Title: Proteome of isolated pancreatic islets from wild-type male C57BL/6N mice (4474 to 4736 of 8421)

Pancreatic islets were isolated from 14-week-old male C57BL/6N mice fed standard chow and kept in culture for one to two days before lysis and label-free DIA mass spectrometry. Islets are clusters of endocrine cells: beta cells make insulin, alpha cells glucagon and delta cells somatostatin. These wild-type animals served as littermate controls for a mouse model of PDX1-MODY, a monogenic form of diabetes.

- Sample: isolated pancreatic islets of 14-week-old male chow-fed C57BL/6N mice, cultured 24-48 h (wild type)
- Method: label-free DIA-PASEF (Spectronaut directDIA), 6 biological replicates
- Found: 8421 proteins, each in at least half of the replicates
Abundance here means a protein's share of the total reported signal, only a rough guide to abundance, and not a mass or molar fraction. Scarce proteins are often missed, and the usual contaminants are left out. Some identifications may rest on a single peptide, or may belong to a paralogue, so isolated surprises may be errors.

Ubiquitin conjugation factor E4 A (Ube4a) [E9Q735]: 24 ppm; Ribosome biogenesis protein SLX9 homolog (Slx9) [P58468]: 24 ppm; AKT-interacting protein (Aktip) [Q64362]: 24 ppm; DNA-directed RNA polymerase I subunit RPA43 (Polr1f) [Q78WZ7]: 24 ppm; APOBEC1 complementation factor (A1cf) [Q5YD48]: 24 ppm; Bifunctional arginine demethylase and lysyl-hydroxylase JMJD6 (Jmjd6) [Q9ERI5]: 24 ppm; Galactokinase (Galk1) [Q9R0N0]: 24 ppm, seen in 4 of 6; Ras-related protein Rab-36 (Rab36) [Q8CAM5]: 24 ppm; Ankyrin repeat domain-containing protein 46 (Ankrd46) [Q8BTZ5]: 24 ppm; Protein PET117 homolog, mitochondrial (Pet117) [P0DJF2]: 24 ppm; O-phosphoseryl-tRNA(Sec) selenium transferase (Sepsecs) [Q6P6M7]: 24 ppm; BCAS3 microtubule associated cell migration factor (Bcas3) [Q8CCN5]: 24 ppm; Fermitin family homolog 3 (Fermt3) [Q8K1B8]: 24 ppm; eEF1A lysine and N-terminal methyltransferase (Mettl13) [Q91YR5]: 24 ppm; TLE family member 5 (Tle5) [P63002]: 24 ppm; Myoferlin (Myof) [Q69ZN7]: 24 ppm; WD repeat domain phosphoinositide-interacting protein 3 (Wdr45b) [Q9CR39]: 24 ppm; Fatty acyl-CoA reductase 1 (Far1) [Q922J9]: 24 ppm; Small ribosomal subunit protein mS23 (Mrps23) [Q8VE22]: 24 ppm; Outer dense fiber protein 2 (Odf2) [A3KGV1]: 24 ppm; E3 ubiquitin-protein ligase TRIM21 (Trim21) [Q62191]: 24 ppm; GPALPP motifs-containing protein 1 (Gpalpp1) [Q69ZC8]: 24 ppm; Zinc finger protein RFP (Trim27) [Q62158]: 24 ppm; CCR4-NOT transcription complex subunit 10 (Cnot10) [Q8BH15]: 24 ppm; Structural maintenance of chromosomes protein 5 (Smc5) [Q8CG46]: 24 ppm; Ectonucleoside triphosphate diphosphohydrolase 1 (Entpd1) [P55772]: 24 ppm; Uncharacterized protein C11orf98 homolog (Q9D937): 24 ppm; Serine/threonine-protein kinase 4 (Stk4) [Q9JI11]: 24 ppm; Mediator of DNA damage checkpoint protein 1 (Mdc1) [Q5PSV9]: 24 ppm.
pre-mRNA 3' end processing protein WDR33 (Wdr33) [Q8K4P0]: 24 ppm; Mitochondrial inner membrane m-AAA protease component paraplegin (Spg7) [Q3ULF4]: 24 ppm; 3-keto-steroid reductase/17-beta-hydroxysteroid dehydrogenase 7 (Hsd17b7) [O88736]: 24 ppm; Proteasome assembly chaperone 3 (Psmg3) [Q9CZH3]: 24 ppm; ADP-ribose pyrophosphatase, mitochondrial (Nudt9) [Q8BVU5]: 24 ppm; Nucleolar protein 16 (Nop16) [Q9CPT5]: 24 ppm; Betaine--homocysteine S-methyltransferase 1 (Bhmt) [O35490]: 24 ppm; Cytosolic iron-sulfur assembly component 2B (Ciao2b) [Q9D187]: 24 ppm; Hydroxylysine kinase (Hykk) [Q5U5V2]: 24 ppm; DET1- and DDB1-associated protein 1 (Dda1) [Q9D9Z5]: 24 ppm; Mitotic spindle assembly checkpoint protein MAD2A (Mad2l1) [Q9Z1B5]: 24 ppm; Latent-transforming growth factor beta-binding protein 2 (Ltbp2) [O08999]: 24 ppm; SPARC-related modular calcium-binding protein 2 (Smoc2) [Q8CD91]: 24 ppm, seen in 4 of 6; F-box only protein 9 (Fbxo9) [Q8BK06]: 24 ppm; Endoplasmic reticulum resident protein 27 (Erp27) [Q9D8U3]: 24 ppm; Keratinocyte differentiation factor 1 (Kdf1) [A2A9F4]: 24 ppm; E3 ubiquitin-protein ligase ZFP91 (Zfp91) [Q62511]: 24 ppm; ADP-ribosylhydrolase ARH1 (Adprh) [P54923]: 24 ppm; H/ACA ribonucleoprotein complex subunit 3 (Nop10) [Q9CQS2]: 24 ppm; MOB kinase activator 3A (Mob3a) [Q8BSU7]: 23 ppm; GDP-fucose protein O-fucosyltransferase 4 (Fut11) [Q8BHC9]: 23 ppm; Alpha-L-iduronidase (Idua) [P48441]: 23 ppm; Tissue alpha-L-fucosidase (Fuca1) [Q99LJ1]: 23 ppm; Protein C1orf43 homolog (Q8R092): 23 ppm; S1 RNA-binding domain-containing protein 1 (Srbd1) [Q497V5]: 23 ppm; Microtubule cross-linking factor 1 (Mtcl1) [Q3UHU5]: 23 ppm; Protein kinase C epsilon type (Prkce) [P16054]: 23 ppm; BAG family molecular chaperone regulator 4 (Bag4) [Q8CI61]: 23 ppm; Protein CUSTOS (Custos) [Q3UY34]: 23 ppm.
EMILIN-2 (Emilin2) [Q8K482]: 23 ppm, seen in 4 of 6; Bifunctional heparan sulfate N-deacetylase/N-sulfotransferase 1 (Ndst1) [Q3UHN9]: 23 ppm; CCAAT/enhancer-binding protein beta (Cebpb) [P28033]: 23 ppm; Alpha-tocopherol transfer protein-like (Ttpal) [Q9D3D0]: 23 ppm; Ral GTPase-activating protein subunit beta (Ralgapb) [Q8BQZ4]: 23 ppm; Valine--tRNA ligase, mitochondrial (Vars2) [Q3U2A8]: 23 ppm; TBC1 domain family member 20 (Tbc1d20) [Q9D9I4]: 23 ppm; Carboxypeptidase A2 (Cpa2) [Q504N0]: 23 ppm; BLOC-1-related complex subunit 8 (Borcs8) [Q9D6Y4]: 23 ppm; High affinity cationic amino acid transporter 1 (Slc7a1) [Q09143]: 23 ppm; Splicing factor U2AF 26 kDa subunit (U2af1l4) [Q8BGJ9]: 23 ppm; Integrator complex subunit 9 (Ints9) [Q8K114]: 23 ppm; Complement component receptor 1-like protein (Cr1l) [Q64735]: 23 ppm; Death domain-containing protein CRADD (Cradd) [O88843]: 23 ppm; Exosome complex component RRP40 (Exosc3) [Q7TQK4]: 23 ppm; PX domain-containing protein kinase-like protein (Pxk) [Q8BX57]: 23 ppm; Heat shock protein beta-8 (Hspb8) [Q9JK92]: 23 ppm; tRNA (adenine(58)-N(1))-methyltransferase catalytic subunit TRMT61A (Trmt61a) [Q80XC2]: 23 ppm; Sodium channel and clathrin linker 1 (Sclt1) [G5E861]: 23 ppm; Thyroglobulin (Tg) [O08710]: 23 ppm; Testis development-related protein (Tdrp) [Q8C5P7]: 23 ppm; Coagulation factor VIII (F8) [Q06194]: 23 ppm, seen in 5 of 6; Centriolar coiled-coil protein of 110 kDa (Ccp110) [Q7TSH4]: 23 ppm; Glucose-6-phosphatase 3 (G6pc3) [Q6NSQ9]: 23 ppm; Myocyte-specific enhancer factor 2A (Mef2a) [Q60929]: 23 ppm; Pancreatic secretory granule membrane major glycoprotein GP2 (Gp2) [Q9D733]: 23 ppm, seen in 5 of 6; C2 calcium-dependent domain-containing protein 4C (C2cd4c) [Q5HZI2]: 23 ppm; LEM domain-containing protein 2 (Lemd2) [Q6DVA0]: 23 ppm; CMP-N-acetylneuraminate-beta-galactosamide-alpha-2,3-sialyltransferase 1 (St3gal1) [P54751]: 23 ppm.
Methylated-DNA--protein-cysteine methyltransferase (Mgmt) [P26187]: 23 ppm; DNA-directed RNA polymerases I, II, and III subunit RPABC3 (Polr2h) [Q923G2]: 23 ppm; CCR4-NOT transcription complex subunit 3 (Cnot3) [Q8K0V4]: 23 ppm; E3 ubiquitin-protein ligase UBR3 (Ubr3) [Q5U430]: 23 ppm; Zinc finger transcription factor Trps1 (Trps1) [Q925H1]: 23 ppm, seen in 3 of 6; Ubiquitin carboxyl-terminal hydrolase 19 (Usp19) [Q3UJD6]: 23 ppm; DNA-directed RNA polymerase I subunit RPA49 (Polr1e) [Q8K202]: 23 ppm; GTP-binding protein 8 (Gtpbp8) [Q9CY28]: 23 ppm; Leukocyte elastase inhibitor A (Serpinb1a) [Q9D154]: 23 ppm; RasGAP-activating-like protein 1 (Rasal1) [Q9Z268]: 23 ppm; Ephrin-B1 (Efnb1) [P52795]: 23 ppm; Essential MCU regulator, mitochondrial (Smdt1) [Q9DB10]: 23 ppm; UDP-N-acetylglucosamine--dolichyl-phosphate N-acetylglucosaminephosphotransferase (Dpagt1) [P42867]: 23 ppm; Transmembrane protein 179B (Tmem179b) [Q9CY24]: 23 ppm; Threonine--tRNA ligase, mitochondrial (Tars2) [Q3UQ84]: 23 ppm; Oxysterol-binding protein-related protein 10 (Osbpl10) [S4R1M9]: 23 ppm; Polycystin-2 (Pkd2) [O35245]: 23 ppm; Sperm-associated antigen 1 (Spag1) [Q80ZX8]: 23 ppm; Cysteine-rich protein 2-binding protein (Kat14) [Q8CID0]: 23 ppm; Double-stranded RNA-binding protein Staufen homolog 1 (Stau1) [Q9Z108]: 23 ppm; tRNA selenocysteine 1-associated protein 1 (Trnau1ap) [Q80VC6]: 23 ppm; Amyloid protein-binding protein 2 (Appbp2) [Q9DAX9]: 23 ppm; Thioredoxin domain-containing protein 9 (Txndc9) [Q9CQ79]: 23 ppm; B9 domain-containing protein 2 (B9d2) [Q3UK10]: 23 ppm; StAR-related lipid transfer protein 3 (Stard3) [Q61542]: 23 ppm; Kunitz-type protease inhibitor 2 (Spint2) [Q9WU03]: 23 ppm; Stathmin (Stmn1) [P54227]: 23 ppm; DNA mismatch repair protein Msh2 (Msh2) [P43247]: 23 ppm; Target of rapamycin complex subunit LST8 (Mlst8) [Q9DCJ1]: 23 ppm.
GH3 domain-containing protein (Ghdc) [Q99J23]: 23 ppm; E3 ubiquitin-protein ligase RNF115 (Rnf115) [Q9D0C1]: 23 ppm; Phosphatidylinositol 3,4,5-trisphosphate 3-phosphatase and dual-specificity protein phosphatase PTEN (Pten) [O08586]: 23 ppm; Growth hormone-regulated TBC protein 1 (Grtp1) [Q9D3N8]: 23 ppm; RRP12-like protein (Rrp12) [Q6P5B0]: 23 ppm; Transmembrane and coiled-coil domain-containing protein 3 (Tmco3) [Q8BH01]: 23 ppm; Protein Abitram (Abitram) [Q80ZQ9]: 23 ppm; Vitamin D3 receptor (Vdr) [P48281]: 23 ppm; Periaxin (Prx) [O55103]: 23 ppm, seen in 4 of 6; Large ribosomal subunit protein mL38 (Mrpl38) [Q8K2M0]: 23 ppm; Phospholipid-transporting ATPase IC (Atp8b1) [Q148W0]: 23 ppm; Ribosome biogenesis protein BOP1 (Bop1) [P97452]: 23 ppm; Intraflagellar transport protein 22 homolog (Ift22) [Q9DAI2]: 23 ppm; Ankyrin repeat domain-containing protein 13A (Ankrd13a) [Q80UP5]: 23 ppm; Rho guanine nucleotide exchange factor 5 (Arhgef5) [E9Q7D5]: 23 ppm; Zinc finger FYVE domain-containing protein 21 (Zfyve21) [Q8VCM3]: 23 ppm; Histone deacetylase complex subunit SAP130 (Sap130) [Q8BIH0]: 23 ppm; Peroxisomal biogenesis factor 3 (Pex3) [Q9QXY9]: 23 ppm; Myocilin (Myoc) [O70624]: 23 ppm; DnaJ homolog subfamily B member 12 (Dnajb12) [Q9QYI4]: 23 ppm; N6-Methyl-AMP deaminase (Mapda) [Q80SY6]: 23 ppm; Son of sevenless homolog 1 (Sos1) [Q62245]: 23 ppm; Arf-GAP with Rho-GAP domain, ANK repeat and PH domain-containing protein 1 (Arap1) [Q4LDD4]: 23 ppm; Cleavage stimulation factor subunit 1 (Cstf1) [Q99LC2]: 23 ppm; Endoplasmic reticulum protein SC65 (P3h4) [Q8K2B0]: 23 ppm; Large ribosomal subunit protein uL13m (Mrpl13) [Q9D1P0]: 23 ppm; Fibrocystin-L (Pkhd1l1) [Q80ZA4]: 23 ppm; Podocalyxin (Podxl) [Q9R0M4]: 23 ppm; Methionine aminopeptidase 1 (Metap1) [Q8BP48]: 23 ppm.
E3 ubiquitin-protein ligase RBBP6 (Rbbp6) [P97868]: 23 ppm; Large ribosomal subunit protein mL66 (Mrps18a) [Q99N85]: 23 ppm; H(+)/Cl(-) exchange transporter 5 (Clcn5) [Q9WVD4]: 22 ppm; DNA ligase 3 (Lig3) [P97386]: 22 ppm; Galectin-12 (Lgals12) [Q91VD1]: 22 ppm; Proton-coupled zinc antiporter SLC30A5 (Slc30a5) [Q8R4H9]: 22 ppm; Exosome complex component RRP46 (Exosc5) [Q9CRA8]: 22 ppm; Bcl-2-like protein 1 (Bcl2l1) [Q64373]: 22 ppm; Serine/threonine-protein kinase Nek7 (Nek7) [Q9ES74]: 22 ppm; Oxysterol-binding protein-related protein 1 (Osbpl1a) [Q91XL9]: 22 ppm; Protein disulfide isomerase Creld1 (Creld1) [Q91XD7]: 22 ppm; Probable peptidyl-tRNA hydrolase (Ptrh1) [Q8BW00]: 22 ppm; Synaptotagmin-1 (Syt1) [P46096]: 22 ppm; Protein Aster-C (Gramd1c) [Q8CI52]: 22 ppm; Glucocorticoid modulatory element-binding protein 2 (Gmeb2) [P58929]: 22 ppm; Large ribosomal subunit protein bL20m (Mrpl20) [Q9CQL4]: 22 ppm; Guanylate-binding protein 2 (Gbp2) [Q9Z0E6]: 22 ppm; All-trans retinoic acid-induced differentiation factor (Atraid) [Q6PGD0]: 22 ppm; ADP-ribosylation factor 2 (Arf2) [Q8BSL7]: 22 ppm; ELKS/Rab6-interacting/CAST family member 1 (Erc1) [Q99MI1]: 22 ppm; Integrator complex subunit 4 (Ints4) [Q8CIM8]: 22 ppm; F-box only protein 3 (Fbxo3) [Q9DC63]: 22 ppm; Periodic tryptophan protein 1 homolog (Pwp1) [Q99LL5]: 22 ppm; Macrosialin (Cd68) [P31996]: 22 ppm; Small ribosomal subunit protein uS11m (Mrps11) [Q9DCA2]: 22 ppm; Glycogen phosphorylase, liver form (Pygl) [Q9ET01]: 22 ppm; Cerebral cavernous malformations protein 2 homolog (Ccm2) [Q8K2Y9]: 22 ppm; Zinc fingers and homeoboxes protein 1 (Zhx1) [P70121]: 22 ppm; Ufm1-specific protease 1 (Ufsp1) [Q9CZP0]: 22 ppm.
Probable ATP-dependent RNA helicase DDX27 (Ddx27) [Q921N6]: 22 ppm; Sorting nexin-19 (Snx19) [Q6P4T1]: 22 ppm; NF-kappa-B inhibitor alpha (Nfkbia) [Q9Z1E3]: 22 ppm; Regulation of nuclear pre-mRNA domain-containing protein 1A (Rprd1a) [Q8VDS4]: 22 ppm; Small ribosomal subunit protein uS15m (Mrps15) [Q9DC71]: 22 ppm; Polymeric immunoglobulin receptor (Pigr) [O70570]: 22 ppm; Ciliary neurotrophic factor receptor subunit alpha (Cntfr) [O88507]: 22 ppm; Ubiquitin-associated protein 1 (Ubap1) [Q8BH48]: 22 ppm; Ras-related protein R-Ras2 (Rras2) [P62071]: 22 ppm; Basement membrane-specific heparan sulfate proteoglycan core protein (Hspg2) [Q05793]: 22 ppm; Protein HIRA (Hira) [Q61666]: 22 ppm; Transmembrane emp24 domain-containing protein 1 (Tmed1) [Q3V009]: 22 ppm; Intraflagellar transport protein 25 homolog (Ift25) [Q9D6H2]: 22 ppm; Translocation protein SEC62 (Sec62) [Q8BU14]: 22 ppm; KH domain-containing RNA-binding protein QKI (Qki) [Q9QYS9]: 22 ppm; Lanosterol 14-alpha demethylase (Cyp51a1) [Q8K0C4]: 22 ppm; Mitoferrin-2 (Slc25a28) [Q8R0Z5]: 22 ppm; Ras-related protein Rab-43 (Rab43) [Q8CG50]: 22 ppm; LYR motif-containing protein 2 (Lyrm2) [Q8R033]: 22 ppm; Cyclin-K (Ccnk) [O88874]: 22 ppm; Kelch-like ECH-associated protein 1 (Keap1) [Q9Z2X8]: 22 ppm; Golgi membrane protein 1 (Golm1) [Q91XA2]: 22 ppm; Acyltransferase PGAP2 (Pgap2) [Q3TQR0]: 22 ppm; CGG triplet repeat-binding protein 1 (Cggbp1) [Q8BHG9]: 22 ppm; Breast cancer metastasis-suppressor 1-like protein (Brms1l) [Q3U1T3]: 22 ppm; MAP7 domain-containing protein 2 (Map7d2) [A2AG50]: 22 ppm; Endosome-associated-trafficking regulator 1 (Entr1) [A2AIW0]: 22 ppm, seen in 5 of 6; F-BAR domain only protein 2 (Fcho2) [Q3UQN2]: 22 ppm; Nucleus accumbens-associated protein 1 (Nacc1) [Q7TSZ8]: 22 ppm.
Serine/threonine-protein kinase STK11 (Stk11) [Q9WTK7]: 22 ppm; Msx2-interacting protein (Spen) [Q62504]: 22 ppm; Contactin-associated protein-like 2 (Cntnap2) [Q9CPW0]: 22 ppm; Integrator complex subunit 5 (Ints5) [Q8CHT3]: 22 ppm; Small ribosomal subunit protein mS38 (Aurkaip1) [Q9DCJ7]: 22 ppm; Small ribosomal subunit protein bS16m (Mrps16) [Q9CPX7]: 22 ppm; Mid1-interacting protein 1 (Mid1ip1) [Q9CQ20]: 22 ppm; Sine oculis-binding protein homolog (Sobp) [Q0P5V2]: 22 ppm, seen in 5 of 6; Large ribosomal subunit protein uL3m (Mrpl3) [Q99N95]: 22 ppm; Microtubule-associated protein 6 (Map6) [Q7TSJ2]: 22 ppm; GPI ethanolamine phosphate transferase 3, catalytic subunit (Pigo) [Q9JJI6]: 22 ppm; Collagen alpha-1(XVIII) chain (Col18a1) [P39061]: 22 ppm; Glucosaminyl-phosphatidylinositol-acyltransferase PIGW (Pigw) [Q8C398]: 22 ppm, seen in 3 of 6; 4'-phosphopantetheine phosphatase (Pank4) [Q80YV4]: 22 ppm; Genetic suppressor element 1 (Gse1) [Q3U3C9]: 22 ppm; Ectopic P granules protein 5 homolog (Epg5) [Q80TA9]: 22 ppm; Fructose-1,6-bisphosphatase isozyme 2 (Fbp2) [P70695]: 22 ppm; Unconventional prefoldin RPB5 interactor (Uri1) [Q3TLD5]: 22 ppm; Peroxisomal ATPase PEX6 (Pex6) [Q99LC9]: 22 ppm; Alsin (Als2) [Q920R0]: 22 ppm; ATP-binding cassette sub-family G member 1 (Abcg1) [Q64343]: 22 ppm; Macrophage-capping protein (Capg) [P24452]: 22 ppm; Transmembrane protein 234 (Tmem234) [Q8R1E7]: 22 ppm; Calcium-dependent secretion activator 2 (Cadps2) [Q8BYR5]: 22 ppm; SNARE-associated protein Snapin (Snapin) [Q9Z266]: 22 ppm; Chromodomain-helicase-DNA-binding protein 7 (Chd7) [A2AJK6]: 22 ppm, seen in 5 of 6; Testis-specific Y-encoded-like protein 4 (Tspyl4) [Q8VD63]: 22 ppm; Cholinephosphotransferase 1 (Chpt1) [Q8C025]: 22 ppm; Regulated endocrine-specific protein 18 (Resp18) [P47939]: 22 ppm.
Protein ABHD13 (Abhd13) [Q80UX8]: 22 ppm; Endonuclease 8-like 2 (Neil2) [Q6R2P8]: 22 ppm; WD repeat domain phosphoinositide-interacting protein 2 (Wipi2) [Q80W47]: 22 ppm; LIM zinc-binding domain-containing Nebulette (Nebl) [Q9DC07]: 22 ppm; Protein adenylyltransferase FICD (Ficd) [Q8BIX9]: 22 ppm; Autophagy-related protein 13 (Atg13) [Q91YI1]: 22 ppm; Cadherin EGF LAG seven-pass G-type receptor 3 (Celsr3) [Q91ZI0]: 22 ppm; Allograft inflammatory factor 1 (Aif1) [O70200]: 22 ppm, seen in 3 of 6; Alpha-1,2-mannosyltransferase ALG9 (Alg9) [Q8VDI9]: 22 ppm; Transforming growth factor beta receptor type 3 (Tgfbr3) [O88393]: 22 ppm; Interferon-induced, double-stranded RNA-activated protein kinase (Eif2ak2) [Q03963]: 22 ppm; Integrator complex subunit 7 (Ints7) [Q7TQK1]: 22 ppm; FAS-associated death domain protein (Fadd) [Q61160]: 22 ppm; U3 small nucleolar ribonucleoprotein protein MPP10 (Mphosph10) [Q810V0]: 22 ppm; Alpha-1,3-mannosyl-glycoprotein 4-beta-N-acetylglucosaminyltransferase C (Mgat4c) [Q9D306]: 22 ppm, seen in 5 of 6; Interferon alpha/beta receptor 2 (Ifnar2) [O35664]: 22 ppm; Adenylosuccinate synthetase isozyme 1 (Adss1) [P28650]: 22 ppm; Fibroleukin (Fgl2) [P12804]: 22 ppm; High mobility group protein 20A (Hmg20a) [Q9DC33]: 22 ppm; UPF0696 protein C11orf68 homolog (Bles03) [Q8VD62]: 22 ppm; Uncharacterized protein C15orf61 homolog (Q0VG49): 22 ppm; Kinesin-like protein KIFC3 (Kifc3) [O35231]: 22 ppm; Mevalonate kinase (Mvk) [Q9R008]: 22 ppm; CD9 antigen (Cd9) [P40240]: 22 ppm; LETM1 domain-containing protein 1 (Letmd1) [Q924L1]: 22 ppm; Calcium uptake protein 1, mitochondrial (Micu1) [Q8VCX5]: 22 ppm; C-X-C motif chemokine 10 (Cxcl10) [P17515]: 21 ppm; Interferon regulatory factor 2 (Irf2) [P23906]: 21 ppm; Testis-specific Y-encoded-like protein 2 (Tspyl2) [Q7TQI8]: 21 ppm.
Protein FAM83G (Fam83g) [Q5SWY7]: 21 ppm; Atrial natriuretic peptide receptor 1 (Npr1) [P18293]: 21 ppm.